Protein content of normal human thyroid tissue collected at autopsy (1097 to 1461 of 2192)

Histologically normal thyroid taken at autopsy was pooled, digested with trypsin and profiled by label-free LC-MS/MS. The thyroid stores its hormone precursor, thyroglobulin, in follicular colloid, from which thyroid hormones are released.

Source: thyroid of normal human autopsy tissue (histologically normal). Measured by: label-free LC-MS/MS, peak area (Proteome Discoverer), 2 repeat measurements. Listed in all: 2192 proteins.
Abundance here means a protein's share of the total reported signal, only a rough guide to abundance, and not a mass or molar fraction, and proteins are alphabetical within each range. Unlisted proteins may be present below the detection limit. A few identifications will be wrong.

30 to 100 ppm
Gene,Description
ABCA8,ABC-type organic anion transporter ABCA8
ABHD14B,Putative protein-lysine deacylase ABHD14B
ABRACL,Costars family protein ABRACL
ACSS1,"Acetyl-coenzyme A synthetase 2-like, mitochondrial"
ADGRG1,Adhesion G-protein coupled receptor G1
AHCYL1,S-adenosylhomocysteine hydrolase-like protein 1
AIF1L,Allograft inflammatory factor 1-like
ALAD,Delta-aminolevulinic acid dehydratase
ANP32B,Acidic leucine-rich nuclear phosphoprotein 32 family member B
ANXA7,Annexin A7
AP3B1,AP-3 complex subunit beta-1
APOOL,MICOS complex subunit MIC27
ARCN1,Coatomer subunit delta
ARL8A,ADP-ribosylation factor-like protein 8A
ARL8B,ADP-ribosylation factor-like protein 8B
ARPC2,Actin-related protein 2/3 complex subunit 2
ASS1,Argininosuccinate synthase
ATAD3A,ATPase family AAA domain-containing protein 3A
ATL3,Atlastin-3
BROX,BRO1 domain-containing protein BROX
C4BPA,C4b-binding protein alpha chain
C7,Complement component C7
CAPS,Calcyphosin
CFHR5,Complement factor H-related protein 5
CFI,Complement factor I
CHCHD2,Coiled-coil-helix-coiled-coil-helix domain-containing protein 2
CHID1,Chitinase domain-containing protein 1
CIB1,Calcium and integrin-binding protein 1
CLN5,Bis(monoacylglycero)phosphate synthase CLN5
CNPY3,Protein canopy homolog 3
COMT,Catechol O-methyltransferase
COPA,Coatomer subunit alpha
CPE,Carboxypeptidase E
CPNE1,Copine-1
CTNNA1,Catenin alpha-1
CYB5R1,NADH-cytochrome b5 reductase 1
CZIB,CXXC motif containing zinc binding protein
DAZAP1,DAZ-associated protein 1
DDAH1,"N(G),N(G)-dimethylarginine dimethylaminohydrolase 1"
DDB1,DNA damage-binding protein 1
DDX1,ATP-dependent RNA helicase DDX1
DEK,Protein DEK
DIABLO,Diablo IAP-binding mitochondrial protein
DNAJA3,"DnaJ homolog subfamily A member 3, mitochondrial"
DNAJC3,DnaJ homolog subfamily C member 3
DNM2,Dynamin-2
DNM3,Dynamin-3
DSTN,Destrin
ECHDC2,"Enoyl-CoA hydratase domain-containing protein 2, mitochondrial"
EIF4G3,Eukaryotic translation initiation factor 4 gamma 3
EIF5,Eukaryotic translation initiation factor 5
ENPP1,Ectonucleotide pyrophosphatase/phosphodiesterase family member 1
EPB41L2,Band 4.1-like protein 2
EPHX2,Bifunctional epoxide hydrolase 2
ERAP1,Endoplasmic reticulum aminopeptidase 1
ETFDH,"Electron transfer flavoprotein-ubiquinone oxidoreductase, mitochondrial"
F11R,Junctional adhesion molecule A
FMC1,Protein FMC1 homolog
GET3,ATPase GET3
GLB1,Beta-galactosidase
GNAQ,Guanine nucleotide-binding protein G(q) subunit alpha
GPD2,"Glycerol-3-phosphate dehydrogenase, mitochondrial"
GRN,Progranulin
GRPEL1,"GrpE protein homolog 1, mitochondrial"
HDGF,Hepatoma-derived growth factor
HDHD3,Haloacid dehalogenase-like hydrolase domain-containing protein 3
HEXA,Beta-hexosaminidase subunit alpha
HLA-C,"HLA class I histocompatibility antigen, C alpha chain"
HNRNPA0,Heterogeneous nuclear ribonucleoprotein A0
HNRNPUL1,Heterogeneous nuclear ribonucleoprotein U-like protein 1
IARS1,"Isoleucine--tRNA ligase, cytoplasmic"
IARS2,"Isoleucine--tRNA ligase, mitochondrial"
IDH3B,"Isocitrate dehydrogenase [NAD] subunit beta, mitochondrial"
IGHV1-18,Immunoglobulin heavy variable 1-18
IGHV1-2,Immunoglobulin heavy variable 1-2
IST1,IST1 homolog
JUP,Junction plakoglobin
KCTD12,BTB/POZ domain-containing protein KCTD12
LARS1,"Leucine--tRNA ligase, cytoplasmic"
LBP,Lipopolysaccharide-binding protein
LETM1,Mitochondrial proton/calcium exchanger protein
LHPP,Phospholysine phosphohistidine inorganic pyrophosphate phosphatase
LMAN1,Protein ERGIC-53
LPP,Lipoma-preferred partner
LSM1,U6 snRNA-associated Sm-like protein LSm1
LSM2,U6 snRNA-associated Sm-like protein LSm2
LTBP2,Latent-transforming growth factor beta-binding protein 2
LYPLA1,Acyl-protein thioesterase 1
MAP4,Microtubule-associated protein 4
MARS1,"Methionine--tRNA ligase, cytoplasmic"
MAT1A,S-adenosylmethionine synthase isoform type-1
MCU,"Calcium uniporter protein, mitochondrial"
MMUT,"Methylmalonyl-CoA mutase, mitochondrial"
MRPL49,Large ribosomal subunit protein mL49
MT1F,Metallothionein-1F
MTARC1,Mitochondrial amidoxime-reducing component 1
MTHFD1,"C-1-tetrahydrofolate synthase, cytoplasmic"
MTX3,Metaxin-3
MYOF,Myoferlin
NDUFA10,"NADH dehydrogenase [ubiquinone] 1 alpha subcomplex subunit 10, mitochondrial"
NDUFA6,NADH dehydrogenase [ubiquinone] 1 alpha subcomplex subunit 6
NDUFB10,NADH dehydrogenase [ubiquinone] 1 beta subcomplex subunit 10
NDUFS7,"NADH dehydrogenase [ubiquinone] iron-sulfur protein 7, mitochondrial"
OAT,"Ornithine aminotransferase, mitochondrial"
OTUB1,Ubiquitin thioesterase OTUB1
PABPC1L2A,Polyadenylate-binding protein 1-like 2
PAFAH1B2,Platelet-activating factor acetylhydrolase IB subunit alpha2
PAXX,Protein PAXX
PCMT1,Protein-L-isoaspartate(D-aspartate) O-methyltransferase
PDCD4,Programmed cell death protein 4
PDIA5,Protein disulfide-isomerase A5
PFKP,"ATP-dependent 6-phosphofructokinase, platelet type"
PFN2,Profilin-2
PGM2,Phosphopentomutase
PHGDH,D-3-phosphoglycerate dehydrogenase
PLPP3,Phospholipid phosphatase 3
PMPCB,Mitochondrial-processing peptidase subunit beta
POFUT1,GDP-fucose protein O-fucosyltransferase 1
POSTN,Periostin
PPP2R1B,Serine/threonine-protein phosphatase 2A 65 kDa regulatory subunit A beta isoform
PRKDC,DNA-dependent protein kinase catalytic subunit
PROS1,Vitamin K-dependent protein S
PSMB5,Proteasome subunit beta type-5
PSMB9,Proteasome subunit beta type-9
PSMD2,26S proteasome non-ATPase regulatory subunit 2
PSMD3,26S proteasome non-ATPase regulatory subunit 3
PSMD5,26S proteasome non-ATPase regulatory subunit 5
PTPA,Serine/threonine-protein phosphatase 2A activator
PURA,Transcriptional activator protein Pur-alpha
RAB18,Ras-related protein Rab-18
RAB5C,Ras-related protein Rab-5C
RBBP4,Histone-binding protein RBBP4
RBBP7,Histone-binding protein RBBP7
RPL13A,Large ribosomal subunit protein uL13
RUVBL1,RuvB-like 1
S100A10,Protein S100-A10
SAP18,Histone deacetylase complex subunit SAP18
SCRN2,Secernin-2
SDSL,Serine dehydratase-like
SEC24C,Protein transport protein Sec24C
SERPINA6,Corticosteroid-binding globulin
SERPIND1,Heparin cofactor 2
SERPINF2,Alpha-2-antiplasmin
SERPINH1,Serpin H1
SF3B1,Splicing factor 3B subunit 1
SF3B3,Splicing factor 3B subunit 3
SFXN1,Sideroflexin-1
SH3BGRL,Adapter SH3BGRL
SHMT1,"Serine hydroxymethyltransferase, cytosolic"
SLC39A7,Zinc transporter SLC39A7
SNU13,NHP2-like protein 1
SOS1,Son of sevenless homolog 1
SPCS2,Signal peptidase complex subunit 2
SPRYD4,SPRY domain-containing protein 4
SPTA1,"Spectrin alpha chain, erythrocytic 1"
SPTBN4,"Spectrin beta chain, non-erythrocytic 4"
SRPRB,Signal recognition particle receptor subunit beta
SRSF2,Serine/arginine-rich splicing factor 2
STAT3,Signal transducer and activator of transcription 3
STOM,Stomatin
STT3B,Dolichyl-diphosphooligosaccharide--protein glycosyltransferase subunit STT3B
SULT1A1,Sulfotransferase 1A1
SWAP70,Switch-associated protein 70
TARDBP,TAR DNA-binding protein 43
TFAM,"Transcription factor A, mitochondrial"
TIMM13,Mitochondrial import inner membrane translocase subunit Tim13
TM9SF2,Transmembrane 9 superfamily member 2
TM9SF3,Transmembrane 9 superfamily member 3
TMED10,Transmembrane emp24 domain-containing protein 10
TOMM70,Mitochondrial import receptor subunit TOM70
TRA2A,Transformer-2 protein homolog alpha
U2AF2,Splicing factor U2AF 65 kDa subunit
UFL1,E3 UFM1-protein ligase 1
UGDH,UDP-glucose 6-dehydrogenase
USO1,General vesicular transport factor p115
USP5,Ubiquitin carboxyl-terminal hydrolase 5
UTRN,Utrophin
VPS29,Vacuolar protein sorting-associated protein 29
VWF,von Willebrand factor

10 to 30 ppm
Gene name,Name
ACADL,"Long-chain specific acyl-CoA dehydrogenase, mitochondrial"
ACADS,"Short-chain specific acyl-CoA dehydrogenase, mitochondrial"
ACSL5,Long-chain-fatty-acid--CoA ligase 5
ACTR1B,Beta-centractin
ADSS2,Adenylosuccinate synthetase isozyme 2
AFG2A,ATPase family gene 2 protein homolog A
AKAP12,A-kinase anchor protein 12
ALYREF,THO complex subunit 4
AP2A1,AP-2 complex subunit alpha-1
APEH,Acylamino-acid-releasing enzyme
APOB,Apolipoprotein B-100
ARF6,ADP-ribosylation factor 6
ARG2,"Arginase-2, mitochondrial"
ARPC1B,Actin-related protein 2/3 complex subunit 1B
ARPC5L,Actin-related protein 2/3 complex subunit 5-like protein
ATP1B3,Sodium/potassium-transporting ATPase subunit beta-3
BAX,Apoptosis regulator BAX
BST1,ADP-ribosyl cyclase/cyclic ADP-ribose hydrolase 2
C11orf54,Ester hydrolase C11orf54
C1QC,Complement C1q subcomponent subunit C
C1S,Complement C1s subcomponent
C6,Complement component C6
CD14,Monocyte differentiation antigen CD14
CD34,Hematopoietic progenitor cell antigen CD34
CD55,Complement decay-accelerating factor
CDV3,Protein CDV3 homolog
CHP1,Calcineurin B homologous protein 1
CLIC5,Chloride intracellular channel protein 5
COL1A1,Collagen alpha-1(I) chain
COL1A2,Collagen alpha-2(I) chain
COL4A2,Collagen alpha-2(IV) chain
CPT2,"Carnitine O-palmitoyltransferase 2, mitochondrial"
CRIP1,Cysteine-rich protein 1
CRIP2,Cysteine-rich protein 2
CRYL1,Lambda-crystallin homolog
CTNNA2,Catenin alpha-2
CYBRD1,Plasma membrane ascorbate-dependent reductase CYBRD1
CYFIP1,Cytoplasmic FMR1-interacting protein 1
CYFIP2,Cytoplasmic FMR1-interacting protein 2
DBT,"Lipoamide acyltransferase component of branched-chain alpha-keto acid dehydrogenase complex, mitochondrial"
DDX3X,ATP-dependent RNA helicase DDX3X
DERA,Deoxyribose-phosphate aldolase
DHODH,"Dihydroorotate dehydrogenase (quinone), mitochondrial"
DNAJC11,DnaJ homolog subfamily C member 11
DPM3,Dolichol-phosphate mannosyltransferase subunit 3
DPP3,Dipeptidyl peptidase 3
DPP7,Dipeptidyl peptidase 2
DUSP3,Dual specificity protein phosphatase 3
EFEMP2,EGF-containing fibulin-like extracellular matrix protein 2
EIF2S1,Eukaryotic translation initiation factor 2 subunit 1
EIF3C,Eukaryotic translation initiation factor 3 subunit C
EIF3L,Eukaryotic translation initiation factor 3 subunit L
EIF4G1,Eukaryotic translation initiation factor 4 gamma 1
ENDOD1,Endonuclease domain-containing 1 protein
EPB42,Protein 4.2
FAF2,FAS-associated factor 2
FBLN1,Fibulin-1
FKBP4,Peptidyl-prolyl cis-trans isomerase FKBP4
FLOT1,Flotillin-1
FUCA2,Plasma alpha-L-fucosidase
FUS,RNA-binding protein FUS
GLS2,"Glutaminase liver isoform, mitochondrial"
GMPPB,Mannose-1-phosphate guanylyltransferase catalytic subunit beta
GSS,Glutathione synthetase
HAGH,"Hydroxyacylglutathione hydrolase, mitochondrial"
HDAC1,Histone deacetylase 1
HDAC2,Histone deacetylase 2
HLA-A,"HLA class I histocompatibility antigen, A alpha chain"
HSD17B11,Estradiol 17-beta-dehydrogenase 11
HSPA12A,Heat shock 70 kDa protein 12A
IGKV1-5,Immunoglobulin kappa variable 1-5
ILVBL,2-hydroxyacyl-CoA lyase 2
KIF5A,Kinesin heavy chain isoform 5A
KIF5B,Kinesin-1 heavy chain
KIF5C,Kinesin heavy chain isoform 5C
LAMA5,Laminin subunit alpha-5
LAMTOR1,Ragulator complex protein LAMTOR1
LAMTOR2,Ragulator complex protein LAMTOR2
LANCL1,Glutathione S-transferase LANCL1
LARS2,"Leucine--tRNA ligase, mitochondrial"
LIN7C,Protein lin-7 homolog C
LMAN2,Vesicular integral-membrane protein VIP36
LPCAT2,Lysophosphatidylcholine acyltransferase 2
LPCAT3,Lysophospholipid acyltransferase 5
LRRC47,Leucine-rich repeat-containing protein 47
LXN,Latexin
LYPLAL1,Lysophospholipase-like protein 1
MAN1C1,"Mannosyl-oligosaccharide 1,2-alpha-mannosidase IC"
MANBA,Beta-mannosidase
MAPRE1,Microtubule-associated protein RP/EB family member 1
MAT2B,Methionine adenosyltransferase 2 subunit beta
ME2,"NAD-dependent malic enzyme, mitochondrial"
MRPS9,Small ribosomal subunit protein uS9m
MTCH1,Mitochondrial carrier homolog 1
MVP,Major vault protein
MXRA7,Matrix-remodeling-associated protein 7
MYO1D,Unconventional myosin-Id
MYO1F,Unconventional myosin-If
NANS,N-acetylneuraminate-9-phosphate synthase
NAPRT,Nicotinate phosphoribosyltransferase
NARS1,"Asparagine--tRNA ligase, cytoplasmic"
NAXD,ATP-dependent (S)-NAD(P)H-hydrate dehydratase
NDUFA2,NADH dehydrogenase [ubiquinone] 1 alpha subcomplex subunit 2
NDUFC2,NADH dehydrogenase [ubiquinone] 1 subunit C2
NDUFS6,"NADH dehydrogenase [ubiquinone] iron-sulfur protein 6, mitochondrial"
NECAP1,Adaptin ear-binding coat-associated protein 1
NIBAN2,Protein Niban 2
NOP58,Nucleolar protein 58
NSFL1C,NSFL1 cofactor p47
NUCKS1,Nuclear ubiquitous casein and cyclin-dependent kinase substrate 1
NUP93,Nuclear pore complex protein Nup93
OCIAD1,OCIA domain-containing protein 1
OPA1,"Dynamin-like GTPase OPA1, mitochondrial"
OSTF1,Osteoclast-stimulating factor 1
OXSR1,Serine/threonine-protein kinase OSR1
PARP1,Poly [ADP-ribose] polymerase 1
PEBP4,Phosphatidylethanolamine-binding protein 4
PFDN2,Prefoldin subunit 2
PGRMC1,Membrane-associated progesterone receptor component 1
PGRMC2,Membrane-associated progesterone receptor component 2
PHPT1,14 kDa phosphohistidine phosphatase
PLIN3,Perilipin-3
PON3,Serum paraoxonase/lactonase 3
PPIL3,Peptidyl-prolyl cis-trans isomerase-like 3
PRMT1,Protein arginine N-methyltransferase 1
PRPF19,Pre-mRNA-processing factor 19
PRXL2A,Peroxiredoxin-like 2A
PSMB3,Proteasome subunit beta type-3
PSMC2,26S proteasome regulatory subunit 7
PSMC3,26S proteasome regulatory subunit 6A
PSMC5,26S proteasome regulatory subunit 8
PSMC6,26S proteasome regulatory subunit 10B
PSMD11,26S proteasome non-ATPase regulatory subunit 11
PSMD9,26S proteasome non-ATPase regulatory subunit 9
PSME2,Proteasome activator complex subunit 2
PTGR3,Prostaglandin reductase 3
QSOX1,Sulfhydryl oxidase 1
RAB22A,Ras-related protein Rab-22A
RAB27A,Ras-related protein Rab-27A
RAB31,Ras-related protein Rab-31
RAD50,DNA repair protein RAD50
RARS1,"Arginine--tRNA ligase, cytoplasmic"
RASIP1,Ras-interacting protein 1
RBMX,"RNA-binding motif protein, X chromosome"
RCN1,Reticulocalbin-1
RDH11,Retinol dehydrogenase 11
RILPL1,RILP-like protein 1
RTRAF,"RNA transcription, translation and transport factor protein"
SACM1L,Phosphatidylinositol-3-phosphatase SAC1
SEC13,Protein SEC13 homolog
SELENOM,Selenoprotein M
SERPINA7,Thyroxine-binding globulin
SFSWAP,"Splicing factor, suppressor of white-apricot homolog"
SGCD,Delta-sarcoglycan
SIRT5,"NAD-dependent protein deacylase sirtuin-5, mitochondrial"
SMS,Spermine synthase
SNRPD2,Small nuclear ribonucleoprotein Sm D2
SNRPGP15,Putative small nuclear ribonucleoprotein G-like protein 15
SNX2,Sorting nexin-2
SNX5,Sorting nexin-5
SPCS3,Signal peptidase complex subunit 3
SRP14,Signal recognition particle 14 kDa protein
SRSF9,Serine/arginine-rich splicing factor 9
STIM1,Stromal interaction molecule 1
SYNJ2BP,Synaptojanin-2-binding protein
TAF15,TATA-binding protein-associated factor 2N
TBCA,Tubulin-specific chaperone A
TIMM44,Mitochondrial import inner membrane translocase subunit TIM44
TIMP3,Metalloproteinase inhibitor 3
TMED4,Transmembrane emp24 domain-containing protein 4
TMOD3,Tropomodulin-3
TMPO,"Lamina-associated polypeptide 2, isoforms beta/gamma"
TMSB10,Thymosin beta-10
TMSB4X,Thymosin beta-4
TNPO1,Transportin-1
TNPO2,Transportin-2
TOP2B,DNA topoisomerase 2-beta
TRIM28,Transcription intermediary factor 1-beta
TSN,Translin
TYMP,Thymidine phosphorylase
UBE2D2,Ubiquitin-conjugating enzyme E2 D2
UBE2D3,Ubiquitin-conjugating enzyme E2 D3
UBTF,Nucleolar transcription factor 1
UCHL3,Ubiquitin carboxyl-terminal hydrolase isozyme L3
VARS1,Valine--tRNA ligase
YARS1,"Tyrosine--tRNA ligase, cytoplasmic"